pigv-1 GPI mannosyltransferase pigv-1 in Caenorhabditis elegans

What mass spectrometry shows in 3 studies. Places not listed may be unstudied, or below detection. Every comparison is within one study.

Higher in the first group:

- insoluble protein aggregates from Caenorhabditis elegans; day 6 vs day 0, wild type: 1.5× (n=3)
- whole Caenorhabditis elegans worms; ufd-3 mutant vs wild type: 3× (n=3)

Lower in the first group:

- whole adult C. elegans worms; daf-2(e1370) vs wild type, both at day 15 of adulthood: 2.1× (n=4)